Alpha-fetoprotein (AFP), Sus scrofa

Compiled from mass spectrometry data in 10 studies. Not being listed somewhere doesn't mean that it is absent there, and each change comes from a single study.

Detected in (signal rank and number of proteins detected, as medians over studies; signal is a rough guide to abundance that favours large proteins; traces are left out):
lung — #81 of 2400 (1 study)
pancreas — #190 of 6000 (1 study)
heart — #100 of 1700 (1 study)
skeletal muscle (upper arm) — #100 of 1600 (1 study)
skeletal muscle (thigh) — #110 of 1700 (1 study)
blood serum — #48 of 320 (1 study)
liver — #220 of 5600 (1 study)
cerebrospinal fluid — #120 of 740 (1 study)
blood plasma — #240 of 1000 (1 study)
longissimus dorsi muscle — #630 of 5100 (1 study)

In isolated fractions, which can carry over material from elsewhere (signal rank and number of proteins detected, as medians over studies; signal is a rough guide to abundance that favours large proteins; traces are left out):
kidney, cytosol — #200 of 1600 (1 study)

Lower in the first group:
6 months vs 0 months old, large-body Lijiang pigs — longissimus dorsi muscle of large-body Lijiang pigs — 7.2x (n=3)
6 months vs 0 months old, small-body Lijiang pigs — longissimus dorsi muscle of small-body Lijiang pigs — 3.6x (n=3)